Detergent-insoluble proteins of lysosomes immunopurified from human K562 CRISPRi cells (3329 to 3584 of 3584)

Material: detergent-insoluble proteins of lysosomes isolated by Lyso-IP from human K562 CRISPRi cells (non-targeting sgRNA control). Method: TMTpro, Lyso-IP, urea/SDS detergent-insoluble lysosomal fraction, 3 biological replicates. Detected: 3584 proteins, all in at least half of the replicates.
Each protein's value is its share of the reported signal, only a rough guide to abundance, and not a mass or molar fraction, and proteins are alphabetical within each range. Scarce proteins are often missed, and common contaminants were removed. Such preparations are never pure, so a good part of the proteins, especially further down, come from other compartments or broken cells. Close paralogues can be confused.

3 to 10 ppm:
symbol	name	usual_location
ACTN2	Alpha-actinin-2	cytoplasm and myofibril
ACTR1B	Beta-centractin	cytoplasm and cytoskeleton
AGRN	Agrin	secreted and extracellular space
ALKBH5	RNA demethylase ALKBH5	nucleus
ARL6IP5	PRA1 family protein 3	endoplasmic reticulum and cell membrane
ASAP1	Arf-GAP with SH3 domain, ANK repeat and PH domain-containing protein 1	cytoplasm and membrane
ATP5MF	ATP synthase F(0) complex subunit f, mitochondrial	mitochondrion
CD37	Leukocyte antigen CD37	cell membrane
CD99L2	CD99 antigen-like protein 2	cell membrane and cell junction
CMC2	COX assembly mitochondrial protein 2 homolog	mitochondrion
CNST	Consortin	cell membrane and Golgi
CREB1	Cyclic AMP-responsive element-binding protein 1	nucleus
DDI2	Protein DDI1 homolog 2	cytoplasm and cytosol
DDX10	Probable ATP-dependent RNA helicase DDX10	cytoplasm and nucleus
FAM3A	Protein FAM3A	secreted
FUNDC1	FUN14 domain-containing protein 1	mitochondrion
FUT1	Galactoside alpha-(1,2)-fucosyltransferase 1	Golgi
GFUS	GDP-L-fucose synthase	
GLMP	Glycosylated lysosomal membrane protein	lysosome
GLYR1	Cytokine-like nuclear factor N-PAC	nucleus and chromosome
HOXB4	Homeobox protein Hox-B4	nucleus
HSD17B7	3-keto-steroid reductase/17-beta-hydroxysteroid dehydrogenase 7	endoplasmic reticulum
KDELR1	ER lumen protein-retaining receptor 1	Golgi and cytoplasmic vesicle
KDSR	3-ketodihydrosphingosine reductase	endoplasmic reticulum
KEL	Kell blood group glycoprotein	cell membrane
KIF22	Kinesin-like protein KIF22	nucleus and cytoplasm
KXD1	KxDL motif-containing protein 1	lysosome
LDLRAD3	Low-density lipoprotein receptor class A domain-containing protein 3	cell membrane
LINGO1	Leucine-rich repeat and immunoglobulin-like domain-containing nogo receptor-interacting protein 1	cell membrane
LTBP1	Latent-transforming growth factor beta-binding protein 1	secreted and extracellular space
MAP7D3	MAP7 domain-containing protein 3	cytoplasm and cytoskeleton
MARCHF5	E3 ubiquitin-protein ligase MARCHF5	mitochondrion and endoplasmic reticulum
MCCC1	Methylcrotonoyl-CoA carboxylase subunit alpha, mitochondrial	mitochondrion
MIEF1	Mitochondrial dynamics protein MIEF1	mitochondrion
MNAT1	CDK-activating kinase assembly factor MAT1	nucleus
PGAP6	Post-GPI attachment to proteins factor 6	cell membrane and lysosome
PTK7	Inactive tyrosine-protein kinase 7	membrane and cell junction
QPCTL	Glutaminyl-peptide cyclotransferase-like protein	Golgi
RDH13	Retinol dehydrogenase 13	mitochondrion
RPL10L	Ribosomal protein uL16-like	cytoplasm
SARAF	Store-operated calcium entry-associated regulatory factor	endoplasmic reticulum
SCO2	Protein SCO2 homolog, mitochondrial	mitochondrion
SLC10A4	Sodium/bile acid cotransporter 4	cell membrane
SLC35F2	Solute carrier family 35 member F2	membrane
SLC39A1	Zinc transporter ZIP1	cell membrane and endoplasmic reticulum
SLC40A1	Ferroportin	cell membrane and basolateral cell membrane
SOAT1	Sterol O-acyltransferase 1	endoplasmic reticulum
SPC24	Kinetochore protein Spc24	nucleus and chromosome
SUMF2	Inactive C-alpha-formylglycine-generating enzyme 2	endoplasmic reticulum
TIMMDC1	Complex I assembly factor TIMMDC1, mitochondrial	mitochondrion
TMEM126A	Transmembrane protein 126A	mitochondrion
TMEM175	Endosomal/lysosomal proton channel TMEM175	endosome membrane and lysosome
TMEM248	Transmembrane protein 248	membrane
TMSB10	Thymosin beta-10	cytoplasm and cytoskeleton
USP11	Ubiquitin carboxyl-terminal hydrolase 11	nucleus and cytoplasm
VARS2	Valine--tRNA ligase, mitochondrial	mitochondrion

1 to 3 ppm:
gene	protein	usual_location
ABL1	Tyrosine-protein kinase ABL1	cytoplasm and cytoskeleton
ABT1	Activator of basal transcription 1	nucleus and nucleolus
AKT1S1	Proline-rich AKT1 substrate 1	cytoplasm and cytosol
APP	Amyloid-beta precursor protein	cell membrane and membrane
AREG	Amphiregulin	membrane
ARRB1	Beta-arrestin-1	cytoplasm and nucleus
ATP5F1E	ATP synthase F(1) complex subunit epsilon, mitochondrial	mitochondrion
BCKDK	Branched-chain alpha-ketoacid dehydrogenase kinase	mitochondrion
BICD1	Protein bicaudal D homolog 1	Golgi
CCDC6	Coiled-coil domain-containing protein 6	cytoplasm and cytoskeleton
CD58	Lymphocyte function-associated antigen 3	cell membrane
CDK9	Cyclin-dependent kinase 9	nucleus and cytoplasm
CELSR2	Cadherin EGF LAG seven-pass G-type receptor 2	cell membrane
CEMIP2	Cell surface hyaluronidase CEMIP2	cell membrane
CMTM6	CKLF-like MARVEL transmembrane domain-containing protein 6	cell membrane and early endosome membrane
COX15	Heme A synthase COX15	mitochondrion
CPSF1	Cleavage and polyadenylation specificity factor subunit 1	nucleus and nucleoplasm
CYCS	Cytochrome c	mitochondrion
DLGAP5	Disks large-associated protein 5	nucleus and cytoplasm
DMTN	Dematin	cytoplasm and cytosol
DPM3	Dolichol-phosphate mannosyltransferase subunit 3	endoplasmic reticulum
EARS2	Nondiscriminating glutamyl-tRNA synthetase EARS2, mitochondrial	mitochondrion
ECH1	Delta(3,5)-Delta(2,4)-dienoyl-CoA isomerase, mitochondrial	mitochondrion and peroxisome
EPHX2	Bifunctional epoxide hydrolase 2	cytoplasm and peroxisome
EXOSC9	Exosome complex component RRP45	cytoplasm and nucleus
FARP2	FERM, ARHGEF and pleckstrin domain-containing protein 2	
FBLL1	RNA 2'-O-methyltransferase FBLL1	nucleus and nucleolus
FTSJ3	pre-rRNA 2'-O-ribose RNA methyltransferase FTSJ3	nucleus and nucleolus
FUS	RNA-binding protein FUS	nucleus
FYN	Tyrosine-protein kinase Fyn	cytoplasm and nucleus
GAL	Galanin peptides	secreted
GEMIN4	Gem-associated protein 4	cytoplasm and nucleus
GOLT1B	Vesicle transport protein GOT1B	Golgi
ICAM5	Intercellular adhesion molecule 5	membrane
INCENP	Inner centromere protein	nucleus and chromosome
JPT2	Jupiter microtubule associated homolog 2	cytoplasm and nucleus
LMTK2	Serine/threonine-protein kinase LMTK2	membrane
LRIG2	Leucine-rich repeats and immunoglobulin-like domains protein 2	cell membrane and cytoplasm
MANEA	Glycoprotein endo-alpha-1,2-mannosidase	Golgi
MAP7	Ensconsin	cytoplasm and perinuclear region
MARCKS	Myristoylated alanine-rich C-kinase substrate	cell membrane and cytoplasm
MDC1	Mediator of DNA damage checkpoint protein 1	nucleus and chromosome
MFSD4B	Sodium-dependent glucose transporter 1	apical cell membrane
MFSD6	Major facilitator superfamily domain-containing protein 6	membrane
MON1A	Vacuolar fusion protein MON1 homolog A	
MRPS25	Small ribosomal subunit protein mS25	mitochondrion
MTMR9	Myotubularin-related protein 9	cytoplasm and cell projection
NFKB2	Nuclear factor NF-kappa-B p100 subunit	nucleus and cytoplasm
NOL12	Nucleolar protein 12	nucleus and nucleolus
OXR1	Oxidation resistance protein 1	mitochondrion
PCSK9	Proprotein convertase subtilisin/kexin type 9	cytoplasm and secreted
PDZD8	PDZ domain-containing protein 8	endoplasmic reticulum
PLEKHM1	Pleckstrin homology domain-containing family M member 1	autolysosome membrane and endosome membrane
POFUT2	GDP-fucose protein O-fucosyltransferase 2	endoplasmic reticulum and Golgi
POLD3	DNA polymerase delta subunit 3	cytoplasm and nucleus
PTMA	Prothymosin alpha	nucleus
RAB6D	Ras-related protein Rab-6D	
RCC1	Regulator of chromosome condensation	nucleus and chromosome
SEL1L	Protein sel-1 homolog 1	endoplasmic reticulum
SH2D3C	SH2 domain-containing protein 3C	cytoplasm and cell membrane
SLC2A4	Solute carrier family 2, facilitated glucose transporter member 4	cell membrane and endomembrane system
SLC49A4	Solute carrier family 49 member 4	lysosome
SLC9A8	Sodium/hydrogen exchanger 8	Golgi and endosome
SLCO4A1	Solute carrier organic anion transporter family member 4A1	cell membrane
SLMAP	Sarcolemmal membrane-associated protein	cell membrane and sarcolemma
ST6GALNAC1	Alpha-N-acetylgalactosaminide alpha-2,6-sialyltransferase 1	Golgi
THOC2	THO complex subunit 2	nucleus and cytoplasm
TMEM164	Transmembrane protein 164	membrane
TOMM7	Mitochondrial import receptor subunit TOM7 homolog	mitochondrion
TOP3B	DNA topoisomerase 3-beta-1	
TRAPPC14	Trafficking protein particle complex subunit 14	cytoplasm and cytoskeleton
TRIP12	E3 ubiquitin-protein ligase TRIP12	nucleus and nucleoplasm
UQCC1	Ubiquinol-cytochrome c reductase complex assembly factor 1	mitochondrion and cytoplasmic vesicle
USP12	Ubiquitin carboxyl-terminal hydrolase 12	nucleus and cytoplasm
USP3	Ubiquitin carboxyl-terminal hydrolase 3	nucleus and cytoplasm
VASN	Vasorin	membrane and secreted
VMP1	Vacuole membrane protein 1	endoplasmic reticulum and cell membrane
YIF1B	Protein YIF1B	endoplasmic reticulum and Golgi
ZNF787	Zinc finger protein 787	nucleus

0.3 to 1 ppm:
gene	name	usual_location
CDK13	Cyclin-dependent kinase 13	nucleus
FAM174B	Membrane protein FAM174B	cell membrane and Golgi
GNG12	Guanine nucleotide-binding protein G(I)/G(S)/G(O) subunit gamma-12	cell membrane
MGST2	Microsomal glutathione S-transferase 2	endoplasmic reticulum and microsome membrane
NDUFB9	NADH dehydrogenase [ubiquinone] 1 beta subcomplex subunit 9	mitochondrion
NT5DC2	5'-nucleotidase domain-containing protein 2	cytoplasm
PITHD1	PITH domain-containing protein 1	cytoplasm
PPT2	Lysosomal thioesterase PPT2	lysosome
PSMB4	Proteasome subunit beta type-4	cytoplasm and nucleus
REEP6	Receptor expression-enhancing protein 6	endoplasmic reticulum and cytoplasmic vesicle
RPS10P5	Putative ribosomal protein eS10-like	
SYTL1	Synaptotagmin-like protein 1	cell membrane
TEDC2	Tubulin epsilon and delta complex protein 2	cell projection and cilium
TMED1	Transmembrane emp24 domain-containing protein 1	cell membrane and endoplasmic reticulum
TMEM123	Porimin	membrane
TMEM97	Sigma intracellular receptor 2	rough endoplasmic reticulum membrane and nucleus
YIPF5	Protein YIPF5	endoplasmic reticulum and Golgi
ZYX	Zyxin	cytoplasm and cytoskeleton

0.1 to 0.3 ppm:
gene_name	protein_name	usual_location
ADPGK	ADP-dependent glucokinase	secreted
ATP4A	Potassium-transporting ATPase alpha chain 1	apical cell membrane
BAZ1B	Tyrosine-protein kinase BAZ1B	nucleus
CDC42EP1	Cdc42 effector protein 1	endomembrane system and cytoplasm
GLB1L2	Beta-galactosidase-1-like protein 2	secreted
HMGN3	High mobility group nucleosome-binding domain-containing protein 3	nucleus
ISOC2	Isochorismatase domain-containing protein 2	cytoplasm and nucleus
KCNK1	Potassium channel subfamily K member 1	cell membrane and recycling endosome
LGALS3BP	Galectin-3-binding protein	secreted and extracellular space
MGST3	Glutathione S-transferase 3, mitochondrial	mitochondrion
MT-ND4	NADH-ubiquinone oxidoreductase chain 4	mitochondrion
PCBD1	Pterin-4-alpha-carbinolamine dehydratase	cytoplasm and nucleus
PEX1	Peroxisomal ATPase PEX1	cytoplasm and cytosol
PRNP	Major prion protein	cell membrane and Golgi
PWWP3A	PWWP domain-containing DNA repair factor 3A	nucleus
RPS21	Small ribosomal subunit protein eS21	cytoplasm and cytosol
SCG3	Secretogranin-3	cytoplasmic vesicle and secretory vesicle
SLC25A11	Mitochondrial 2-oxoglutarate/malate carrier protein	mitochondrion
SLC25A6	ADP/ATP translocase 3	mitochondrion and membrane
SLC30A5	Proton-coupled zinc antiporter SLC30A5	Golgi and cytoplasmic vesicle
SMIM13	Small integral membrane protein 13	membrane
SPPL2A	Signal peptide peptidase-like 2A	late endosome membrane and lysosome
SYNGR1	Synaptogyrin-1	cytoplasmic vesicle and secretory vesicle
SYS1	Protein SYS1 homolog	Golgi
TOMM5	Mitochondrial import receptor subunit TOM5 homolog	mitochondrion
TPM1	Tropomyosin alpha-1 chain	cytoplasm and cytoskeleton
TSPAN13	Tetraspanin-13	membrane
UQCRH	Cytochrome b-c1 complex subunit 6, mitochondrial	mitochondrion

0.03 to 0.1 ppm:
gene	description	usual_location
AP5B1	AP-5 complex subunit beta-1	
ATP6AP1	V-type proton ATPase subunit S1	endoplasmic reticulum and cytoplasmic vesicle
B4GALT7	Beta-1,4-galactosyltransferase 7	Golgi
CDK12	Cyclin-dependent kinase 12	nucleus
DERL1	Derlin-1	endoplasmic reticulum
DYNLL1	Dynein light chain 1, cytoplasmic	cytoplasm and cytoskeleton
ELOVL6	Very long chain fatty acid elongase 6	endoplasmic reticulum
EMC6	ER membrane protein complex subunit 6	endoplasmic reticulum
FAM241A	Uncharacterized protein FAM241A	membrane
GGT1	Glutathione hydrolase 1 proenzyme	cell membrane
GOLGA1	Golgin subfamily A member 1	Golgi and cytoplasmic vesicle
HSPBP1	Hsp70-binding protein 1	
IDH3A	Isocitrate dehydrogenase [NAD] subunit alpha, mitochondrial	mitochondrion
KDELR3	ER lumen protein-retaining receptor 3	endoplasmic reticulum and Golgi
LAMP3	Lysosome-associated membrane glycoprotein 3	cell surface and lysosome
MAVS	Mitochondrial antiviral-signaling protein	mitochondrion and peroxisome
MICU1	Calcium uptake protein 1, mitochondrial	mitochondrion
MYADM	Myeloid-associated differentiation marker	membrane
NUFIP2	FMR1-interacting protein NUFIP2	nucleus and cytoplasm
NUP50	Nuclear pore complex protein Nup50	nucleus and nuclear pore complex
OSBP2	Oxysterol-binding protein 2	membrane and cytoplasmic vesicle
PSMG1	Proteasome assembly chaperone 1	cytoplasm and endoplasmic reticulum
SH3BGRL	Adapter SH3BGRL	cytoplasm and cytosol
SLC19A2	Thiamine transporter 1	cell membrane
SLC2A13	Proton myo-inositol cotransporter	cell membrane
SLC38A7	Sodium-coupled neutral amino acid transporter 7	lysosome and cell projection
SLC8B1	Mitochondrial sodium/calcium exchanger protein	mitochondrion
SNRPGP15	Putative small nuclear ribonucleoprotein G-like protein 15	nucleus
STOML3	Stomatin-like protein 3	cell membrane
SURF1	Surfeit locus protein 1	mitochondrion
TMEM237	Transmembrane protein 237	membrane and cell projection
TPRG1L	Tumor protein p63-regulated gene 1-like protein	cytoplasmic vesicle and secretory vesicle
TRAM1	Translocating chain-associated membrane protein 1	endoplasmic reticulum
ZC3H18	Zinc finger CCCH domain-containing protein 18	nucleus
ZNF326	DBIRD complex subunit ZNF326	nucleus

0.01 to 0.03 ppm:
gene	name	usual_location
C11orf24	Uncharacterized protein C11orf24	cell membrane and Golgi
CD33	Myeloid cell surface antigen CD33	cell membrane and peroxisome
COMTD1	Catechol O-methyltransferase domain-containing protein 1	membrane
CPSF7	Cleavage and polyadenylation specificity factor subunit 7	nucleus and cytoplasm
EDF1	Endothelial differentiation-related factor 1	cytoplasm and nucleus
GLIPR2	Golgi-associated plant pathogenesis-related protein 1	Golgi
HTATSF1	17S U2 SnRNP complex component HTATSF1	nucleus and chromosome
IGSF8	Immunoglobulin superfamily member 8	cell membrane
ITPR3	Inositol 1,4,5-trisphosphate-gated calcium channel ITPR3	endoplasmic reticulum and cytoplasmic vesicle
MEPCE	7SK snRNA methylphosphate capping enzyme	nucleus
NCEH1	Neutral cholesterol ester hydrolase 1	cell membrane and microsome
NPRL2	GATOR1 complex protein NPRL2	lysosome
PDS5A	Sister chromatid cohesion protein PDS5 homolog A	nucleus
PPP4R3A	Serine/threonine-protein phosphatase 4 regulatory subunit 3A	cytoplasm and cytoskeleton
RAB29	Ras-related protein Rab-7L1	cell membrane and cytoplasm
RAB4B	Ras-related protein Rab-4B	cell membrane and early endosome membrane
SH3BGRL3	SH3 domain-binding glutamic acid-rich-like protein 3	cytoplasm and cytosol
SLC33A1	Acetyl-coenzyme A transporter 1	endoplasmic reticulum
TOMM34	Mitochondrial import receptor subunit TOM34	cytoplasm and mitochondrion
TTYH3	Protein tweety homolog 3	cell membrane
WASL	Actin nucleation-promoting factor WASL	cytoplasm and cytoskeleton
ZBTB9	Zinc finger and BTB domain-containing protein 9	nucleus
ZNF24	Zinc finger protein 24	nucleus

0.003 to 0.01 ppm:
symbol	protein_name	usual_location
AMFR	E3 ubiquitin-protein ligase AMFR	endoplasmic reticulum
ANKRD17	Ankyrin repeat domain-containing protein 17	cytoplasm and nucleus
EXOSC6	Exosome complex component MTR3	cytoplasm and nucleus
JPT1	Jupiter microtubule associated homolog 1	nucleus and cytoplasm
LEMD3	Inner nuclear membrane protein Man1	nucleus
LPCAT1	Lysophosphatidylcholine acyltransferase 1	endoplasmic reticulum and Golgi
MRE11	Double-strand break repair protein MRE11	nucleus and chromosome
PTPRJ	Receptor-type tyrosine-protein phosphatase eta	cell membrane and cell projection
SEC11C	Signal peptidase complex catalytic subunit SEC11C	endoplasmic reticulum
SLC17A5	Sialin	basolateral cell membrane and cytoplasmic vesicle
SLC25A31	ADP/ATP translocase 4	mitochondrion and membrane
SLC7A11	Cystine/glutamate transporter	cell membrane and cell projection
TRAPPC6B	Trafficking protein particle complex subunit 6B	Golgi and endoplasmic reticulum
UIMC1	BRCA1-A complex subunit RAP80	nucleus

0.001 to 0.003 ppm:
gene_name	description	usual_location
HERPUD1	Homocysteine-responsive endoplasmic reticulum-resident ubiquitin-like domain member 1 protein	endoplasmic reticulum

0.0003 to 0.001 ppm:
gene	protein	usual_location
MBOAT2	Membrane-bound glycerophospholipid O-acyltransferase 2	endoplasmic reticulum

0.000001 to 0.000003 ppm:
gene_name	protein	usual_location
ARHGEF40	Rho guanine nucleotide exchange factor 40	cytoplasm